Proteins in Arabidopsis thaliana leaves, with and without Pseudomonas syringae DC3000 infection, summed over size-exclusion fractions (1 to 198 of 5358)

Arabidopsis leaves were collected from mock-treated plants, from leaves infected with the bacterial pathogen Pseudomonas syringae pv. tomato DC3000, and from uninfected systemic leaves of infected plants. Native leaf extracts were separated by size-exclusion chromatography to study protein complexes and bound metabolites. Here the fractions are combined into a single inventory of the extracted proteins. Bacterial proteins come from the pathogen growing in infected leaves.

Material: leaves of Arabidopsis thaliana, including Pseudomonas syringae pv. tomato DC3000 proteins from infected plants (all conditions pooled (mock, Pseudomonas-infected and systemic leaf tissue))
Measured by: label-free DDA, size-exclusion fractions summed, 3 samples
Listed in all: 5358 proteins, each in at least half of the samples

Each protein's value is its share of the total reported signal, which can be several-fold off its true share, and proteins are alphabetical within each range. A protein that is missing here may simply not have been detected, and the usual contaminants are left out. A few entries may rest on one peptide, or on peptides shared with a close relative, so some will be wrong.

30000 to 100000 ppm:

| Gene name | Protein |
| --- | --- |
| rbcL | Ribulose bisphosphate carboxylase large chain |

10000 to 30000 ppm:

| Symbol | Protein name |
| --- | --- |
| atpA | ATP synthase subunit alpha, chloroplastic |
| atpB | ATP synthase subunit beta, chloroplastic |
| BCA1 | Beta carbonic anhydrase 1, chloroplastic |
| FBA2 | Fructose-bisphosphate aldolase 2, chloroplastic |
| GAPB | Glyceraldehyde-3-phosphate dehydrogenase GAPB, chloroplastic |
| MS1 | 5-methyltetrahydropteroyltriglutamate--homocysteine methyltransferase 1 |
| PGK1 | Phosphoglycerate kinase 1, chloroplastic |
| RBCS-1B | Ribulose bisphosphate carboxylase small subunit 1B, chloroplastic |
| RCA | Ribulose bisphosphate carboxylase/oxygenase activase, chloroplastic |
| TKL-1 | Transketolase-1, chloroplastic |

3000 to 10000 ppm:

| Gene name | Name |
| --- | --- |
| A2 | Elongation factor 1-alpha 2 |
| ACT2 | Actin-2 |
| At1g32060 | Phosphoribulokinase, chloroplastic |
| At1g57720 | Probable elongation factor 1-gamma 2 |
| At3g55800 | Sedoheptulose-1,7-bisphosphatase, chloroplastic |
| BAS1 | 2-Cys peroxiredoxin BAS1, chloroplastic |
| BCA2 | Beta carbonic anhydrase 2, chloroplastic |
| CAT3 | Catalase-3 |
| CFBP1 | Fructose-1,6-bisphosphatase 1, chloroplastic |
| CLPC1 | Chaperone protein ClpC1, chloroplastic |
| CPN60A1 | Chaperonin 60 subunit alpha 1, chloroplastic |
| CPN60B1 | Chaperonin 60 subunit beta 1, chloroplastic |
| CSP41B | Chloroplast stem-loop binding protein of 41 kDa b, chloroplastic |
| CYP20-3 | Peptidyl-prolyl cis-trans isomerase CYP20-3, chloroplastic |
| ENO2 | Bifunctional enolase 2/transcriptional activator |
| ESM1 | GDSL esterase/lipase ESM1 |
| FBA1 | Fructose-bisphosphate aldolase 1, chloroplastic |
| FBA8 | Fructose-bisphosphate aldolase 8, cytosolic |
| GAPA1 | Glyceraldehyde-3-phosphate dehydrogenase GAPA1, chloroplastic |
| GAPC2 | Glyceraldehyde-3-phosphate dehydrogenase GAPC2, cytosolic |
| GDCST | Aminomethyltransferase, mitochondrial |
| GGAT1 | Glutamate--glyoxylate aminotransferase 1 |
| GLDP1 | Glycine dehydrogenase (decarboxylating) 1, mitochondrial |
| GLN2 | Glutamine synthetase, chloroplastic/mitochondrial |
| GLO1 | Glycolate oxidase 1 |
| GLU1 | Ferredoxin-dependent glutamate synthase 1, chloroplastic/mitochondrial |
| GSTF2 | Glutathione S-transferase F2 |
| GSTF9 | Glutathione S-transferase F9 |
| HSP70-1 | Heat shock 70 kDa protein 1 |
| HSP70-6 | Heat shock 70 kDa protein 6, chloroplastic |
| LOS1 | Elongation factor 2 |
| PMDH2 | Malate dehydrogenase |
| PSBO1 | Oxygen-evolving enhancer protein 1-1, chloroplastic |
| PSBP1 | Oxygen-evolving enhancer protein 2-1, chloroplastic |
| RBCS-1A | Ribulose bisphosphate carboxylase small subunit 1A, chloroplastic |
| SAHH1 | Adenosylhomocysteinase 1 |
| SHM1 | Serine hydroxymethyltransferase 1, mitochondrial |
| TGG1 | Myrosinase 1 |
| TGG2 | Myrosinase 2 |
| TUFA | Elongation factor Tu, chloroplastic |

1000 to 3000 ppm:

| Gene name | Protein name |
| --- | --- |
| ACO1 | Aconitate hydratase 1 |
| ACT7 | Actin-7 |
| ADG2 | Glucose-1-phosphate adenylyltransferase large subunit 1, chloroplastic |
| ADK1 | Adenosine kinase 1 |
| AGT1 | Serine--glyoxylate aminotransferase |
| AOR | NADPH-dependent alkenal/one oxidoreductase, chloroplastic |
| APS1 | Glucose-1-phosphate adenylyltransferase small subunit, chloroplastic |
| APX1 | L-ascorbate peroxidase 1, cytosolic |
| ARGAH2 | Arginase 2, chloroplastic/mitochondrial |
| ASP5 | Aspartate aminotransferase |
| At1g09640 | Probable elongation factor 1-gamma 1 |
| At1g30230 | Elongation factor 1-delta 1 |
| At1g53240 | Malate dehydrogenase 1, mitochondrial |
| At1g70730 | Probable phosphoglucomutase, cytoplasmic 2 |
| At2g37660 | Uncharacterized protein At2g37660, chloroplastic |
| At3g55410 | 2-oxoglutarate dehydrogenase, mitochondrial |
| At3g58610 | Ketol-acid reductoisomerase, chloroplastic |
| At4g23670 | AT4G23670 protein |
| At5g02240 | Uncharacterized protein At5g02240 |
| At5g08680 | ATP synthase subunit beta-3, mitochondrial |
| At5g19510 | Elongation factor 1-beta 2 |
| At5g58330 | Malate dehydrogenase [NADP], chloroplastic |
| CAC2 | Biotin carboxylase, chloroplastic |
| CAT2 | Catalase-2 |
| CDC48A | Cell division control protein 48 homolog A |
| CHC1 | Clathrin heavy chain 1 |
| CICDH | Cytosolic isocitrate dehydrogenase [NADP] |
| CORI3 | Cystine lyase CORI3 |
| CP29A | 29 kDa ribonucleoprotein, chloroplastic |
| CP29B | RNA-binding protein CP29B, chloroplastic |
| CPEFG | Elongation factor G, chloroplastic |
| CPGK2 | Phosphoglycerate kinase |
| CPN20 | 20 kDa chaperonin, chloroplastic |
| CPN60 | Chaperonin CPN60, mitochondrial |
| CSP41A | Chloroplast stem-loop binding protein of 41 kDa a, chloroplastic |
| CTIMC | Triosephosphate isomerase, cytosolic |
| CYFBP | Fructose-1,6-bisphosphatase, cytosolic |
| CYP38 | Peptidyl-prolyl cis-trans isomerase CYP38, chloroplastic |
| DHAR1 | Glutathione S-transferase DHAR1, mitochondrial |
| DRT112 | Plastocyanin major isoform, chloroplastic |
| EIF4A1 | Eukaryotic initiation factor 4A-1 |
| FBA5 | Fructose-bisphosphate aldolase 5, cytosolic |
| FBA6 | Fructose-bisphosphate aldolase 6, cytosolic |
| FDH | Formate dehydrogenase, mitochondrial |
| GAPA2 | Glyceraldehyde-3-phosphate dehydrogenase GAPA2, chloroplastic |
| GLO2 | Glycolate oxidase 2 |
| GLT1 | Glutamate synthase 1 [NADH], chloroplastic |
| GLX1 | Lactoylglutathione lyase GLX1 |
| GRF1 | 14-3-3-like protein GF14 chi |
| GRF6 | 14-3-3-like protein G-BOX factor 14 lambda |
| GSA1 | Glutamate-1-semialdehyde 2,1-aminomutase 1, chloroplastic |
| GSTF10 | Glutathione S-transferase F10 |
| GSTF7 | Glutathione S-transferase F7 |
| GSTF8 | Glutathione S-transferase F8, chloroplastic |
| GSTU20 | Glutathione S-transferase U20 |
| HCF136 | Photosystem II stability/assembly factor HCF136, chloroplastic |
| HEMC | Porphobilinogen deaminase, chloroplastic |
| HPR | Glycerate dehydrogenase HPR, peroxisomal |
| LAP1 | Leucine aminopeptidase 1 |
| LFNR2 | Ferredoxin--NADP reductase, leaf isozyme 2, chloroplastic |
| LPD1 | Dihydrolipoyl dehydrogenase 1, mitochondrial |
| LPD2 | Dihydrolipoyl dehydrogenase 2, chloroplastic |
| MDAR1 | Monodehydroascorbate reductase 1, peroxisomal |
| MDAR5 | Monodehydroascorbate reductase, chloroplastic/mitochondrial |
| MDH1 | Malate dehydrogenase 1, cytoplasmic |
| MET1 | Protein MET1, chloroplastic |
| METK4 | S-adenosylmethionine synthase 4 |
| MPA1 | Puromycin-sensitive aminopeptidase |
| MTHFR1 | Methylenetetrahydrofolate reductase (NADH) 1 |
| NDK1 | Nucleoside diphosphate kinase 1 |
| NIR1 | Ferredoxin--nitrite reductase, chloroplastic |
| NIT1 | Nitrilase 1 |
| OASA1 | Cysteine synthase 1 |
| OASB | Cysteine synthase, chloroplastic/chromoplastic |
| PAA2 | Proteasome subunit alpha type-6-B |
| PATL1 | Patellin-1 |
| PED1 | 3-ketoacyl-CoA thiolase 2, peroxisomal |
| PETs | Polyprotein of EF-Ts, chloroplastic |
| PGK3 | Phosphoglycerate kinase 3, cytosolic |
| PGM1 | 2,3-bisphosphoglycerate-independent phosphoglycerate mutase 1 |
| PME3 | Pectinesterase/pectinesterase inhibitor 3 |
| PPC2 | Phosphoenolpyruvate carboxylase 2 |
| PREP1 | Presequence protease 1, chloroplastic/mitochondrial |
| PRXIIE | Peroxiredoxin-2E, chloroplastic |
| PSBQ2 | Oxygen-evolving enhancer protein 3-2, chloroplastic |
| PSRP2 | Small ribosomal subunit protein cS22 |
| RAN1 | GTP-binding nuclear protein Ran-1 |
| RBB1 | A-kinase anchor-like protein |
| RBCS-3B | Ribulose bisphosphate carboxylase small subunit 3B, chloroplastic |
| RPI3 | Probable ribose-5-phosphate isomerase 3, chloroplastic |
| RPL1 | Large ribosomal subunit protein uL1c |
| RPL13 | Large ribosomal subunit protein uL13c |
| RPL15 | Large ribosomal subunit protein uL15c |
| rpl2-A | Large ribosomal subunit protein uL2cz/uL2cy |
| RPL3A | Large ribosomal subunit protein uL3c |
| RPL4 | Large ribosomal subunit protein uL4c |
| RPL6 | Large ribosomal subunit protein uL6c |
| RPL9 | Large ribosomal subunit protein bL9c |
| RPS1 | Small ribosomal subunit protein bS1c |
| rps2 | Small ribosomal subunit protein uS2c |
| rps4 | Small ribosomal subunit protein uS4c |
| rps5 | Small ribosomal subunit protein uS5c |
| SHM4 | Serine hydroxymethyltransferase 4 |
| TCTP1 | Translationally-controlled tumor protein 1 |
| TIM | Triosephosphate isomerase, chloroplastic |
| TPP2 | Tripeptidyl-peptidase 2 |
| TUBA4 | Tubulin alpha-4 chain |
| TUBB3 | Tubulin beta-3 chain |
| UGP2 | UTP--glucose-1-phosphate uridylyltransferase 2 |
| VHA-A | V-type proton ATPase catalytic subunit A |
| VHA-B3 | V-type proton ATPase subunit B3 |

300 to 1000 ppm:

| Gene | Name |
| --- | --- |
| At3g13930 | Dihydrolipoyllysine-residue acetyltransferase component 2 of pyruvate dehydrogenase complex, mitochondrial |
| At5g06290 | 2-Cys peroxiredoxin BAS1-like, chloroplastic |
| At5g55070 | Dihydrolipoyllysine-residue succinyltransferase component of 2-oxoglutarate dehydrogenase complex 1, mitochondrial |
| CBSX3 | CBS domain-containing protein CBSX3, mitochondrial |
| CPX1 | Coproporphyrinogen-III oxidase 1, chloroplastic |
| EMB3003 | Dihydrolipoyllysine-residue acetyltransferase component 5 of pyruvate dehydrogenase complex, chloroplastic |
| GAD2 | Glutamate decarboxylase 2 |
| GLN1-2 | Glutamine synthetase cytosolic isozyme 1-2 |
| GLP1 | Germin-like protein subfamily 3 member 1 |
| GLYK | D-glycerate 3-kinase, chloroplastic |
| LTA2 | Dihydrolipoyllysine-residue acetyltransferase component 4 of pyruvate dehydrogenase complex, chloroplastic |
| MOD1 | Enoyl-[acyl-carrier-protein] reductase [NADH], chloroplastic |
| NADP-ME2 | NADP-dependent malic enzyme 2 |
| OOP | Organellar oligopeptidase A, chloroplastic/mitochondrial |
| P40 | Small ribosomal subunit protein uS2 |
| PAB1 | Proteasome subunit alpha type-2-A |
| PAE1 | Proteasome subunit alpha type-5-A |
| PAF1 | Proteasome subunit alpha type-1-A |
| PAG1 | Proteasome subunit alpha type-3 |
| PBA1 | Proteasome subunit beta type-6 |
| PCAP1 | Plasma membrane-associated cation-binding protein 1 |
| PDH-E1 ALPHA | Pyruvate dehydrogenase E1 component subunit alpha-3, chloroplastic |
| PGDH1 | D-3-phosphoglycerate dehydrogenase 1, chloroplastic |
| PGLP1B | Phosphoglycolate phosphatase 1B, chloroplastic |
| PHS2 | Alpha-glucan phosphorylase 2, cytosolic |
| RACK1A | Small ribosomal subunit protein RACK1z |
| RGP2 | UDP-arabinopyranose mutase 2 |
| RPL21 | Large ribosomal subunit protein bL21c |
| rpl22 | Large ribosomal subunit protein uL22c |
| RPL24 | Large ribosomal subunit protein uL24c |
| RPL5 | Large ribosomal subunit protein uL5c |
| rps3 | Small ribosomal subunit protein uS3c |
| RPS4B | Small ribosomal subunit protein eS4y |
| RPS8A | Small ribosomal subunit protein eS8z |
| RPS9 | Small ribosomal subunit protein uS9c |
| THFS | Formate--tetrahydrofolate ligase |

The most abundant proteins are those expected of a photosynthesizing leaf: Rubisco and its activase, Calvin–Benson cycle enzymes, and the photorespiratory enzymes glycolate oxidase, glycine decarboxylase, serine hydroxymethyltransferase and glutamate–glyoxylate aminotransferase. The myrosinases TGG1 and TGG2, which break down glucosinolates in Brassicaceae, also rank high. Because the material was a native extract prepared for chromatography, integral membrane proteins are probably under-represented relative to soluble stromal and cytosolic proteins.